**Protein abundance in human pancreatic ductal adenocarcinoma cells treated with DMSO vehicle (rows 1–371 of 7805)**

Human pancreatic ductal adenocarcinoma cells were exposed to DMSO vehicle for 5 hours as the control for a ZBTB11 degrader study. Whole-cell lysates were digested and measured by label-free data-independent acquisition mass spectrometry. Most pancreatic cancers carry oncogenic KRAS mutations.

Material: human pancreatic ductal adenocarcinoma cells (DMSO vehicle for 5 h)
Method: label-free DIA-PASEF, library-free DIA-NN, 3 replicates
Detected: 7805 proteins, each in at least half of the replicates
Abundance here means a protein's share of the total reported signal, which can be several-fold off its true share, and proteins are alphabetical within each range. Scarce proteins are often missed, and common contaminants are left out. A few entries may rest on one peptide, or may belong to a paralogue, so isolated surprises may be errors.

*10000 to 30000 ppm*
ACTB/ACTG1 Actin, cytoplasmic 1
GAPDH Glyceraldehyde-3-phosphate dehydrogenase
H4C1 Histone H4
HNRNPA2B1 Heterogeneous nuclear ribonucleoproteins A2/B1
HSP90AB1 Heat shock protein HSP 90-beta
TRAP1 Heat shock protein 75 kDa, mitochondrial
TUBA1C Tubulin alpha-1C chain
VIM Vimentin

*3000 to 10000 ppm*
ALDOA Fructose-bisphosphate aldolase A
EEF2 Elongation factor 2
ENO1 Alpha-enolase
H1-4/H1-3/H1-2 Histone H1.4
H1-5 Histone H1.5
HNRNPC Heterogeneous nuclear ribonucleoproteins C1/C2
HNRNPK Heterogeneous nuclear ribonucleoprotein K
HSP90AA1 Heat shock protein HSP 90-alpha
HSPA5 Endoplasmic reticulum chaperone BiP
HSPA8 Heat shock cognate 71 kDa protein
HSPA9 Stress-70 protein, mitochondrial
HSPD1 60 kDa heat shock protein, mitochondrial
HSPE1 10 kDa heat shock protein, mitochondrial
KRT18 Keratin, type I cytoskeletal 18
KRT8 Keratin, type II cytoskeletal 8
MDH2 Malate dehydrogenase, mitochondrial
PFN1 Profilin-1
PKM Pyruvate kinase PKM
PRDX1 Peroxiredoxin-1
RACK1 Small ribosomal subunit protein RACK1
RPL22 Large ribosomal subunit protein eL22
RPS27A Ubiquitin-ribosomal protein eS31 fusion protein
TPI1 Triosephosphate isomerase
TUBB Tubulin beta chain
TUBB4A Tubulin beta-4A chain

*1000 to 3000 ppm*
ACOT7 Cytosolic acyl coenzyme A thioester hydrolase
ACTN4 Alpha-actinin-4
AHCY Adenosylhomocysteinase
AHNAK Neuroblast differentiation-associated protein AHNAK
ANXA1 Annexin A1
ANXA2 Annexin A2
ARHGDIA Rho GDP-dissociation inhibitor 1
ATP5F1A ATP synthase F(1) complex subunit alpha, mitochondrial
ATP5F1B ATP synthase F(1) complex subunit beta, mitochondrial
ATP5MG ATP synthase F(0) complex subunit g, mitochondrial
C1QBP Complement component 1 Q subcomponent-binding protein, mitochondrial
CALR Calreticulin
CANX Calnexin
CCT3 T-complex protein 1 subunit gamma
CCT4 T-complex protein 1 subunit delta
CD44 CD44 antigen
CFL1 Cofilin-1
CLIC1 Chloride intracellular channel protein 1
CLTC Clathrin heavy chain 1
CS Citrate synthase, mitochondrial
CTSC Dipeptidyl peptidase 1
CYB5B Cytochrome b5 type B
DDX39B Spliceosome RNA helicase DDX39B
DDX5 Probable ATP-dependent RNA helicase DDX5
DHX9 ATP-dependent RNA helicase A
EEF1A1/EEF1A1P5 Elongation factor 1-alpha 1
EEF1A2 Elongation factor 1-alpha 2
EEF1B2 Elongation factor 1-beta
EEF1G Elongation factor 1-gamma
EIF2S1 Eukaryotic translation initiation factor 2 subunit 1
EIF4A1 Eukaryotic initiation factor 4A-I
EIF5A Eukaryotic translation initiation factor 5A-1
ELAVL1 ELAV-like protein 1
GNA13 Guanine nucleotide-binding protein subunit alpha-13
GOT2 Aspartate aminotransferase, mitochondrial
GSTP1 Glutathione S-transferase P
H2BC12L Histone H2B type F-S
HNRNPA1 Heterogeneous nuclear ribonucleoprotein A1
HNRNPD Heterogeneous nuclear ribonucleoprotein D0
HNRNPU Heterogeneous nuclear ribonucleoprotein U
HSP90B1 Endoplasmin
HSPA1L Heat shock 70 kDa protein 1-like
HSPA2 Heat shock-related 70 kDa protein 2
HSPA4 Heat shock 70 kDa protein 4
HSPB1 Heat shock protein beta-1
ILF2 Interleukin enhancer-binding factor 2
KIF20B Kinesin-like protein KIF20B
KRT19 Keratin, type I cytoskeletal 19
LDHA L-lactate dehydrogenase A chain
LMNA Prelamin-A/C
LMNB1 Lamin-B1
LRPPRC Leucine-rich PPR motif-containing protein, mitochondrial
MACROH2A1 Core histone macro-H2A.1
MDH1 Malate dehydrogenase, cytoplasmic
MSN Moesin
NCL Nucleolin
NME2 Nucleoside diphosphate kinase B
NPM1 Nucleophosmin
NQO1 NAD(P)H dehydrogenase [quinone] 1
PA2G4 Proliferation-associated protein 2G4
PAICS Bifunctional phosphoribosylaminoimidazole carboxylase/phosphoribosylaminoimidazole succinocarboxamide synthetase
PARK7 Parkinson disease protein 7
PDIA3 Protein disulfide-isomerase A3
PDIA6 Protein disulfide-isomerase A6
PEBP1 Phosphatidylethanolamine-binding protein 1
PGK1 Phosphoglycerate kinase 1
PHB1 Prohibitin 1
PHB2 Prohibitin-2
PPIA Peptidyl-prolyl cis-trans isomerase A
PPIB Peptidyl-prolyl cis-trans isomerase B
PRDX6 Peroxiredoxin-6
PSMA6 Proteasome subunit alpha type-6
PTBP1 Polypyrimidine tract-binding protein 1
PYGB Glycogen phosphorylase, brain form
RAN GTP-binding nuclear protein Ran
RPL11 Large ribosomal subunit protein uL5
RPL12 Large ribosomal subunit protein uL11
RPL13 Large ribosomal subunit protein eL13
RPL13A Large ribosomal subunit protein uL13
RPL14 Large ribosomal subunit protein eL14
RPL18 Large ribosomal subunit protein eL18
RPL23A Large ribosomal subunit protein uL23
RPL26 Large ribosomal subunit protein uL24
RPL29 Large ribosomal subunit protein eL29
RPL31 Large ribosomal subunit protein eL31
RPL34 Large ribosomal subunit protein eL34
RPL35 Large ribosomal subunit protein uL29
RPL4 Large ribosomal subunit protein uL4
RPL6 Large ribosomal subunit protein eL6
RPL7 Large ribosomal subunit protein uL30
RPL7A Large ribosomal subunit protein eL8
RPLP0 Large ribosomal subunit protein uL10
RPS10 Small ribosomal subunit protein eS10
RPS12 Small ribosomal subunit protein eS12
RPS13 Small ribosomal subunit protein uS15
RPS14 Small ribosomal subunit protein uS11
RPS23 Small ribosomal subunit protein uS12
RPS25 Small ribosomal subunit protein eS25
RPS3 Small ribosomal subunit protein uS3
RPS6 Small ribosomal subunit protein eS6
RPS8 Small ribosomal subunit protein eS8
RPS9 Small ribosomal subunit protein uS4
RPSA Small ribosomal subunit protein uS2
RUVBL1 RuvB-like 1
S100A4 Protein S100-A4
SERPINB9 Serpin B9
SLC25A5 ADP/ATP translocase 2
SOD1 Superoxide dismutase [Cu-Zn]
TKT Transketolase
TUBA4A Tubulin alpha-4A chain
TUBB3 Tubulin beta-3 chain
TUBB6 Tubulin beta-6 chain
TUFM Elongation factor Tu, mitochondrial
UAP1 UDP-N-acetylhexosamine pyrophosphorylase
UBA1 Ubiquitin-like modifier-activating enzyme 1
VCP Transitional endoplasmic reticulum ATPase
VDAC1 Non-selective voltage-gated ion channel VDAC1
YWHAE 14-3-3 protein epsilon
YWHAG 14-3-3 protein gamma
YWHAQ 14-3-3 protein theta
YWHAZ 14-3-3 protein zeta/delta

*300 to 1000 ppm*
ACAT1 Acetyl-CoA acetyltransferase, mitochondrial
ACLY ATP-citrate synthase
ACTBL2 Beta-actin-like protein 2
ACTR1A Alpha-centractin
ACTR2 Actin-related protein 2
ADH5 Alcohol dehydrogenase class-3
AHSA1 Activator of 90 kDa heat shock protein ATPase homolog 1
AK2 Adenylate kinase 2, mitochondrial
ANP32B Acidic leucine-rich nuclear phosphoprotein 32 family member B
ANP32E Acidic leucine-rich nuclear phosphoprotein 32 family member E
ANXA5 Annexin A5
ANXA6 Annexin A6
APRT Adenine phosphoribosyltransferase
ARF5 ADP-ribosylation factor 5
ATIC Bifunctional purine biosynthesis protein ATIC
ATP1A1 Sodium/potassium-transporting ATPase subunit alpha-1
ATP5MF ATP synthase F(0) complex subunit f, mitochondrial
ATP5PO ATP synthase peripheral stalk subunit OSCP, mitochondrial
BID BH3-interacting domain death agonist
BSG Basigin
CAP1 Adenylyl cyclase-associated protein 1
CAPNS1 Calpain small subunit 1
CAPZA1 F-actin-capping protein subunit alpha-1
CCT2 T-complex protein 1 subunit beta
CCT6A T-complex protein 1 subunit zeta
CCT6B T-complex protein 1 subunit zeta-2
CCT7 T-complex protein 1 subunit eta
CCT8 T-complex protein 1 subunit theta
CLNS1A Methylosome subunit pICln
COX4I1 Cytochrome c oxidase subunit 4 isoform 1, mitochondrial
CTSD Cathepsin D
DAZAP1 DAZ-associated protein 1
DBN1 Drebrin
DDOST Dolichyl-diphosphooligosaccharide--protein glycosyltransferase 48 kDa subunit
DDT D-dopachrome decarboxylase
DDX21 Nucleolar RNA helicase 2
DSTN Destrin
DYNC1H1 Cytoplasmic dynein 1 heavy chain 1
ECHS1 Enoyl-CoA hydratase, mitochondrial
EEF1D Elongation factor 1-delta
EIF2S2 Eukaryotic translation initiation factor 2 subunit 2
EIF2S3 Eukaryotic translation initiation factor 2 subunit 3
EIF3A Eukaryotic translation initiation factor 3 subunit A
EIF3H Eukaryotic translation initiation factor 3 subunit H
ERMP1 Endoplasmic reticulum metallopeptidase 1
ETF1 Eukaryotic peptide chain release factor subunit 1
FASN Fatty acid synthase
FBL rRNA 2'-O-methyltransferase fibrillarin
FKBP10 Peptidyl-prolyl cis-trans isomerase FKBP10
FKBP1A Peptidyl-prolyl cis-trans isomerase FKBP1A
FKBP4 Peptidyl-prolyl cis-trans isomerase FKBP4
FLNA Filamin-A
FLNB Filamin-B
FUBP1 Far upstream element-binding protein 1
G3BP1 Ras GTPase-activating protein-binding protein 1
G6PD Glucose-6-phosphate 1-dehydrogenase
GANAB Neutral alpha-glucosidase AB
GART Trifunctional purine biosynthetic protein adenosine-3
GDI2 Rab GDP dissociation inhibitor beta
GLO1 Lactoylglutathione lyase
GLRX3 Glutaredoxin-3
GLUD1 Glutamate dehydrogenase 1, mitochondrial
GNB2 Guanine nucleotide-binding protein G(I)/G(S)/G(T) subunit beta-2
GNPDA1 Glucosamine-6-phosphate deaminase 1
GPI Glucose-6-phosphate isomerase
GSR Glutathione reductase, mitochondrial
GSTO1 Glutathione S-transferase omega-1
H2AZ1/H2AZ2 Histone H2A.Z
H3-7 Histone H3-7
HADHA Trifunctional enzyme subunit alpha, mitochondrial
HADHB Trifunctional enzyme subunit beta, mitochondrial
HDAC1 Histone deacetylase 1
HDGF Hepatoma-derived growth factor
HM13 Signal peptide peptidase
HNRNPA0 Heterogeneous nuclear ribonucleoprotein A0
HNRNPA3 Heterogeneous nuclear ribonucleoprotein A3
HNRNPAB Heterogeneous nuclear ribonucleoprotein A/B
HNRNPH1 Heterogeneous nuclear ribonucleoprotein H
HNRNPL Heterogeneous nuclear ribonucleoprotein L
HNRNPM Heterogeneous nuclear ribonucleoprotein M
HSPA1A/HSPA1B Heat shock 70 kDa protein 1A
IARS1 Isoleucine--tRNA ligase, cytoplasmic
ILF3 Interleukin enhancer-binding factor 3
IQGAP1 Ras GTPase-activating-like protein IQGAP1
KHSRP Far upstream element-binding protein 2
KPNB1 Importin subunit beta-1
LARS1 Leucine--tRNA ligase, cytoplasmic
LASP1 LIM and SH3 domain protein 1
LGALS1 Galectin-1
LGALS3 Galectin-3
LMNB2 Lamin-B2
MATR3 Matrin-3
MIF Macrophage migration inhibitory factor
MYH9 Myosin-9
MYOF Myoferlin
NACA Nascent polypeptide-associated complex subunit alpha, muscle-specific form
NANS N-acetylneuraminate-9-phosphate synthase
NAP1L1 Nucleosome assembly protein 1-like 1
NCEH1 Neutral cholesterol ester hydrolase 1
NDUFV2 NADH dehydrogenase [ubiquinone] flavoprotein 2, mitochondrial
NOLC1 Nucleolar and coiled-body phosphoprotein 1
NONO Non-POU domain-containing octamer-binding protein
NOP2 28S rRNA (cytosine(4447)-C(5))-methyltransferase
NOP58 Nucleolar protein 58
OAT Ornithine aminotransferase, mitochondrial
OLA1 Obg-like ATPase 1
P4HB Protein disulfide-isomerase
PABPC1 Polyadenylate-binding protein 1
PCBP1 Poly(rC)-binding protein 1
PDHA1 Pyruvate dehydrogenase E1 component subunit alpha, somatic form, mitochondrial
PDIA4 Protein disulfide-isomerase A4
PGAM1 Phosphoglycerate mutase 1
PGD 6-phosphogluconate dehydrogenase, decarboxylating
PGRMC1 Membrane-associated progesterone receptor component 1
PHGDH D-3-phosphoglycerate dehydrogenase
PLEC Plectin
PLIN3 Perilipin-3
PPA1 Inorganic pyrophosphatase
PPP2R1A Serine/threonine-protein phosphatase 2A 65 kDa regulatory subunit A alpha isoform
PRDX3 Thioredoxin-dependent peroxide reductase, mitochondrial
PRDX5 Peroxiredoxin-5, mitochondrial
PRKDC DNA-dependent protein kinase catalytic subunit
PRPF19 Pre-mRNA-processing factor 19
PRPS1 Ribose-phosphate pyrophosphokinase 1
PSMA1 Proteasome subunit alpha type-1
PSMA7 Proteasome subunit alpha type-7
PSMB1 Proteasome subunit beta type-1
PSMB2 Proteasome subunit beta type-2
PSMB5 Proteasome subunit beta type-5
PSMC1 26S proteasome regulatory subunit 4
PSMC2 26S proteasome regulatory subunit 7
PSMC5 26S proteasome regulatory subunit 8
PSME1 Proteasome activator complex subunit 1
PTGES3 Prostaglandin E synthase 3
PTMS Parathymosin
PUF60 Poly(U)-binding-splicing factor PUF60
RAB11B Ras-related protein Rab-11B
RAB2A Ras-related protein Rab-2A
RAB7A Ras-related protein Rab-7a
RBMX RNA-binding motif protein, X chromosome
RPL10A Large ribosomal subunit protein uL1
RPL15 Large ribosomal subunit protein eL15
RPL18A Large ribosomal subunit protein eL20
RPL23 Large ribosomal subunit protein uL14
RPL24 Large ribosomal subunit protein eL24
RPL27A Large ribosomal subunit protein uL15
RPL30 Large ribosomal subunit protein eL30
RPL35A Large ribosomal subunit protein eL33
RPL8 Large ribosomal subunit protein uL2
RPL9 Large ribosomal subunit protein uL6
RPLP2 Large ribosomal subunit protein P2
RPN1 Dolichyl-diphosphooligosaccharide--protein glycosyltransferase subunit 1
RPS11 Small ribosomal subunit protein uS17
RPS15A Small ribosomal subunit protein uS8
RPS16 Small ribosomal subunit protein uS9
RPS18 Small ribosomal subunit protein uS13
RPS19 Small ribosomal subunit protein eS19
RPS2 Small ribosomal subunit protein uS5
RPS24 Small ribosomal subunit protein eS24
RPS28 Small ribosomal subunit protein eS28
RPS4X Small ribosomal subunit protein eS4, X isoform
RPS5 Small ribosomal subunit protein uS7
RSL1D1 Ribosomal L1 domain-containing protein 1
RUVBL2 RuvB-like 2
S100A11 Protein S100-A11
SAR1A Small COPII coat GTPase SAR1A
SDHA Succinate dehydrogenase [ubiquinone] flavoprotein subunit, mitochondrial
SERPINH1 Serpin H1
SET Protein SET
SF3B1 Splicing factor 3B subunit 1
SF3B3 Splicing factor 3B subunit 3
SHMT2 Serine hydroxymethyltransferase, mitochondrial
SLC25A3 Solute carrier family 25 member 3
SLC25A6 ADP/ATP translocase 3
SLC3A2 Amino acid transporter heavy chain SLC3A2
SNCG Gamma-synuclein
SNRPB Small nuclear ribonucleoprotein-associated proteins B and B'
SNRPD2 Small nuclear ribonucleoprotein Sm D2
SNRPD3 Small nuclear ribonucleoprotein Sm D3
SRSF1 Serine/arginine-rich splicing factor 1
SRSF11 Serine/arginine-rich splicing factor 11
SRSF3 Serine/arginine-rich splicing factor 3
SRSF9 Serine/arginine-rich splicing factor 9
SSB Lupus La protein
SSBP1 Single-stranded DNA-binding protein, mitochondrial
SSRP1 FACT complex subunit SSRP1
ST13 Hsc70-interacting protein
STIP1 Stress-induced-phosphoprotein 1
STMN1 Stathmin
STOML2 Stomatin-like protein 2, mitochondrial
SUB1 Activated RNA polymerase II transcriptional coactivator p15
SUMO3/SUMO2/SUMO4 Small ubiquitin-related modifier 3
SUPT16H FACT complex subunit SPT16
SYNCRIP Heterogeneous nuclear ribonucleoprotein Q
TALDO1 Transaldolase
TARS1 Threonine--tRNA ligase 1, cytoplasmic
TCP1 T-complex protein 1 subunit alpha
TFRC Transferrin receptor protein 1
TGM2 Protein-glutamine gamma-glutamyltransferase 2
TPM3 Tropomyosin alpha-3 chain
TRIM28 Transcription intermediary factor 1-beta
TUBB4B Tubulin beta-4B chain
TXNDC5 Thioredoxin domain-containing protein 5
TXNRD1 Thioredoxin reductase 1, cytoplasmic
U2AF1 Splicing factor U2AF 35 kDa subunit
USP14 Ubiquitin carboxyl-terminal hydrolase 14
USP5 Ubiquitin carboxyl-terminal hydrolase 5
VAPA Vesicle-associated membrane protein-associated protein A
VCL Vinculin
VDAC2 Non-selective voltage-gated ion channel VDAC2
VDAC3 Non-selective voltage-gated ion channel VDAC3
WARS1 Tryptophan--tRNA ligase, cytoplasmic
XRCC5 X-ray repair cross-complementing protein 5
XRCC6 X-ray repair cross-complementing protein 6
YBX1 Y-box-binding protein 1
YBX3 Y-box-binding protein 3
YWHAB 14-3-3 protein beta/alpha

The most abundant proteins are cytoskeletal (vimentin, actin, tubulins), glycolytic enzymes, chaperones, histones and ribosomal proteins, as expected for cultured cells. Vimentin, a mesenchymal marker, ranks first and well above the epithelial keratins 8 and 18, so the cells look less purely epithelial than the name suggests.